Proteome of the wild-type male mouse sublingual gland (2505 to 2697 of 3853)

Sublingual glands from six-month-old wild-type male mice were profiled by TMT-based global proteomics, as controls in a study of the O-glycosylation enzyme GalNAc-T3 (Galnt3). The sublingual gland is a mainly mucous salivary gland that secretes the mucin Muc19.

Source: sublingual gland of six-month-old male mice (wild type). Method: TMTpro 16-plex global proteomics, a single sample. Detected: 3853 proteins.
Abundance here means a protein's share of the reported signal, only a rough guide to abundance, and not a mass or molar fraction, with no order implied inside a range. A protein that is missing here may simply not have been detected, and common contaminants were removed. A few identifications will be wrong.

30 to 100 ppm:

| symbol | protein name |
| --- | --- |
| Adam10 | Disintegrin and metalloproteinase domain-containing protein 10 |
| Arl2 | ADP-ribosylation factor-like protein 2 |
| B3galt6 | Beta-1,3-galactosyltransferase 6 |
| Ccl28 | C-C motif chemokine 28 |
| Cd74 | H-2 class II histocompatibility antigen gamma chain |
| Cdc42bpg | Serine/threonine-protein kinase MRCK gamma |
| Dnajc19 | Mitochondrial import inner membrane translocase subunit TIM14 |
| Dnajc9 | DnaJ homolog subfamily C member 9 |
| Dpp4 | Dipeptidyl peptidase 4 |
| Entpd6 | Ectonucleoside triphosphate diphosphohydrolase 6 |
| Entpd7 | Ectonucleoside triphosphate diphosphohydrolase 7 |
| Fam3a | Protein FAM3A |
| Fam83h | Protein FAM83H |
| Fkbp5 | Peptidyl-prolyl cis-trans isomerase FKBP5 |
| Gmpr2 | GMP reductase 2 |
| Gnai3 | Guanine nucleotide-binding protein G(i) subunit alpha-3 |
| Gnb1 | Guanine nucleotide-binding protein G(I)/G(S)/G(T) subunit beta-1 |
| H2bc21 | Histone H2B type 2-E |
| Lrp1 | Prolow-density lipoprotein receptor-related protein 1 |
| Lrpap1 | Alpha-2-macroglobulin receptor-associated protein |
| Mpv17 | Mitochondrial inner membrane protein Mpv17 |
| Mrps31 | Small ribosomal subunit protein mS31 |
| Nat2 | Arylamine N-acetyltransferase 2 |
| Nme3 | Nucleoside diphosphate kinase 3 |
| P01631 | Ig kappa chain V-II region 26-10 |
| P06330 | Ig heavy chain V region AC38 205.12 |
| Pals2 | Protein PALS2 |
| Pbxip1 | Pre-B-cell leukemia transcription factor-interacting protein 1 |
| Pcyt2 | Ethanolamine-phosphate cytidylyltransferase |
| Pick1 | PRKCA-binding protein |
| Pkn1 | Serine/threonine-protein kinase N1 |
| Plin1 | Perilipin-1 |
| Plrg1 | Pleiotropic regulator 1 |
| Prxl2b | Prostamide/prostaglandin F synthase |
| Ptpn1 | Tyrosine-protein phosphatase non-receptor type 1 |
| Rbm22 | Pre-mRNA-splicing factor RBM22 |
| Rbp1 | Retinol-binding protein 1 |
| Sart1 | U4/U6.U5 tri-snRNP-associated protein 1 |
| Slc38a10 | Solute carrier family 38 member 10 |
| Snap29 | Synaptosomal-associated protein 29 |
| Stam | Signal transducing adapter molecule 1 |
| Tmem11 | Transmembrane protein 11, mitochondrial |
| Top1 | DNA topoisomerase 1 |
| Trappc3 | Trafficking protein particle complex subunit 3 |
| Tvp23b | Golgi apparatus membrane protein TVP23 homolog B |
| Ube3a | Ubiquitin-protein ligase E3A |
| Uros | Uroporphyrinogen-III synthase |
| Vrk1 | Serine/threonine-protein kinase VRK1 |

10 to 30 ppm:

| symbol | protein |
| --- | --- |
| Actr10 | Actin-related protein 10 |
| Adissp | Adipose-secreted signaling protein |
| Aif1 | Allograft inflammatory factor 1 |
| Aldh16a1 | Aldehyde dehydrogenase family 16 member A1 |
| Ankrd17 | Ankyrin repeat domain-containing protein 17 |
| Apoc3 | Apolipoprotein C-III |
| Arhgap17 | Rho GTPase-activating protein 17 |
| Arhgef1 | Rho guanine nucleotide exchange factor 1 |
| Aup1 | Lipid droplet-regulating VLDL assembly factor AUP1 |
| Bag2 | BAG family molecular chaperone regulator 2 |
| Bckdhb | 2-oxoisovalerate dehydrogenase subunit beta, mitochondrial |
| Ccz1 | Vacuolar fusion protein CCZ1 homolog |
| Ceacam1 | Cell adhesion molecule CEACAM1 |
| Ces1e | Carboxylesterase 1E |
| Cetn2 | Centrin-2 |
| Chmp3 | Charged multivesicular body protein 3 |
| Clic5 | Chloride intracellular channel protein 5 |
| Cmc2 | COX assembly mitochondrial protein 2 homolog |
| Cnn2 | Calponin-2 |
| Cnp | 2',3'-cyclic-nucleotide 3'-phosphodiesterase |
| Col11a1 | Collagen alpha-1(XI) chain |
| Commd2 | COMM domain-containing protein 2 |
| Coq7 | NADPH-dependent 3-demethoxyubiquinone 3-hydroxylase, mitochondrial |
| Cpsf2 | Cleavage and polyadenylation specificity factor subunit 2 |
| Cst3 | Cystatin-C |
| Ctsc | Dipeptidyl peptidase 1 |
| Cwc15 | Spliceosome-associated protein CWC15 homolog |
| Cwh43 | PGAP2-interacting protein |
| Daam1 | Disheveled-associated activator of morphogenesis 1 |
| Dctn4 | Dynactin subunit 4 |
| Dctn6 | Dynactin subunit 6 |
| Deptor | DEP domain-containing mTOR-interacting protein |
| Dhrs11 | Dehydrogenase/reductase SDR family member 11 |
| Edem3 | ER degradation-enhancing alpha-mannosidase-like protein 3 |
| Eif1 | Eukaryotic translation initiation factor 1 |
| Elp2 | Elongator complex protein 2 |
| Emc4 | ER membrane protein complex subunit 4 |
| Ero1b | ERO1-like protein beta |
| Etfrf1 | Electron transfer flavoprotein regulatory factor 1 |
| Fam25a | Protein FAM25A |
| Fbxo22 | F-box only protein 22 |
| Fcho2 | F-BAR domain only protein 2 |
| Fnbp1l | Formin-binding protein 1-like |
| Fnta | Protein farnesyltransferase/geranylgeranyltransferase type-1 subunit alpha |
| Folr1 | Folate receptor alpha |
| Galnt10 | Polypeptide N-acetylgalactosaminyltransferase 10 |
| Gar1 | H/ACA ribonucleoprotein complex subunit 1 |
| Gsk3b | Glycogen synthase kinase-3 beta |
| Hdhd3 | Haloacid dehalogenase-like hydrolase domain-containing protein 3 |
| Hs1bp3 | HCLS1-binding protein 3 |
| Hs2st1 | Heparan sulfate 2-O-sulfotransferase 1 |
| Htatip2 | Protein HTATIP2 |
| Htatsf1 | 17S U2 SnRNP complex component HTATSF1 |
| Htra2 | Serine protease HTRA2, mitochondrial |
| Ifi35 | Interferon-induced 35 kDa protein homolog |
| Ikzf4 | Zinc finger protein Eos |
| Ipo4 | Importin-4 |
| Iscu | Iron-sulfur cluster assembly enzyme ISCU |
| Keap1 | Kelch-like ECH-associated protein 1 |
| Lancl1 | Glutathione S-transferase LANCL1 |
| Lgalsl | Galectin-related protein |
| Lmbrd2 | G-protein coupled receptor-associated protein LMBRD2 |
| Lpcat3 | Lysophospholipid acyltransferase 5 |
| Lrrc40 | Leucine-rich repeat-containing protein 40 |
| Lsg1 | Large subunit GTPase 1 homolog |
| Lsm4 | U6 snRNA-associated Sm-like protein LSm4 |
| Manba | Beta-mannosidase |
| Maoa | Amine oxidase [flavin-containing] A |
| Mcam | Cell surface glycoprotein MUC18 |
| Mfsd6 | Major facilitator superfamily domain-containing protein 6 |
| Mob4 | MOB-like protein phocein |
| Mpp1 | 55 kDa erythrocyte membrane protein |
| Mrpl11 | Large ribosomal subunit protein uL11m |
| Mrpl39 | Large ribosomal subunit protein mL39 |
| Mrps11 | Small ribosomal subunit protein uS11m |
| Mtmr10 | Myotubularin-related protein 10 |
| Mtmr2 | Phosphatidylinositol-3,5-bisphosphate 3-phosphatase MTMR2 |
| Myo5b | Unconventional myosin-Vb |
| Ndufb7 | NADH dehydrogenase [ubiquinone] 1 beta subcomplex subunit 7 |
| Nfic | Nuclear factor 1 C-type |
| Nmral1 | NmrA-like family domain-containing protein 1 |
| Nt5c3b | 7-methylguanosine phosphate-specific 5'-nucleotidase |
| Nup85 | Nuclear pore complex protein Nup85 |
| Osbpl2 | Oxysterol-binding protein-related protein 2 |
| Oxsm | 3-oxoacyl-[acyl-carrier-protein] synthase, mitochondrial |
| Patj | InaD-like protein |
| Pcp4l1 | Purkinje cell protein 4-like protein 1 |
| Pdlim3 | PDZ and LIM domain protein 3 |
| Pigs | GPI-anchor transamidase component PIGS |
| Pik3r4 | Phosphoinositide 3-kinase regulatory subunit 4 |
| Pithd1 | PITH domain-containing protein 1 |
| Pld4 | 5'-3' exonuclease PLD4 |
| Plet1 | Placenta-expressed transcript 1 protein |
| Podxl | Podocalyxin |
| Pofut2 | GDP-fucose protein O-fucosyltransferase 2 |
| Polr2e | DNA-directed RNA polymerases I, II, and III subunit RPABC1 |
| Ppme1 | Protein phosphatase methylesterase 1 |
| Ppp3r1 | Calcineurin subunit B type 1 |
| Prpf4 | U4/U6 small nuclear ribonucleoprotein Prp4 |
| Psmd10 | 26S proteasome non-ATPase regulatory subunit 10 |
| Ptk2 | Focal adhesion kinase 1 |
| Rab25 | Ras-related protein Rab-25 |
| Rad23a | UV excision repair protein RAD23 homolog A |
| Rbpms | RNA-binding protein with multiple splicing |
| Rcor1 | REST corepressor 1 |
| Ric8a | Chaperone Ric-8A |
| Rnmt | mRNA cap guanine-N(7) methyltransferase |
| Rnps1 | RNA-binding protein with serine-rich domain 1 |
| RO60 | RNA-binding protein Ro60 |
| Scamp4 | Secretory carrier-associated membrane protein 4 |
| Scyl2 | SCY1-like protein 2 |
| Serpinb5 | Serpin B5 |
| Serpinf2 | Alpha-2-antiplasmin |
| Sgpp1 | Sphingosine-1-phosphate phosphatase 1 |
| Shoc2 | Leucine-rich repeat protein SHOC-2 |
| Slc25a16 | Solute carrier family 25 member 16 |
| Smarcb1 | SWI/SNF-related matrix-associated actin-dependent regulator of chromatin subfamily B member 1 |
| Smarcd2 | SWI/SNF-related matrix-associated actin-dependent regulator of chromatin subfamily D member 2 |
| Smpd4 | Sphingomyelin phosphodiesterase 4 |
| Smpdl3b | Acid sphingomyelinase-like phosphodiesterase 3b |
| Snca | Alpha-synuclein |
| Snx27 | Sorting nexin-27 |
| Spryd7 | SPRY domain-containing protein 7 |
| Spta1 | Spectrin alpha chain, erythrocytic 1 |
| Steap4 | Metalloreductase STEAP4 |
| Stk25 | Serine/threonine-protein kinase 25 |
| Stk38l | Serine/threonine-protein kinase 38-like |
| Strn4 | Striatin-4 |
| Sts | Steryl-sulfatase |
| Sun1 | SUN domain-containing protein 1 |
| Sun2 | SUN domain-containing protein 2 |
| Swap70 | Switch-associated protein 70 |
| Syn2 | Synapsin-2 |
| Trim25 | E3 ubiquitin/ISG15 ligase TRIM25 |
| Trir | Telomerase RNA component interacting RNase |
| Ttll12 | Tubulin--tyrosine ligase-like protein 12 |
| Ubtd1 | Ubiquitin domain-containing protein 1 |
| Uchl1 | Ubiquitin carboxyl-terminal hydrolase isozyme L1 |
| Unc13b | Protein unc-13 homolog B |
| Usp16 | Ubiquitin carboxyl-terminal hydrolase 16 |
| Vps18 | Vacuolar protein sorting-associated protein 18 homolog |
| Vps33b | Vacuolar protein sorting-associated protein 33B |
| Vps53 | Vacuolar protein sorting-associated protein 53 homolog |
| Xpo7 | Exportin-7 |
| Xrcc5 | X-ray repair cross-complementing protein 5 |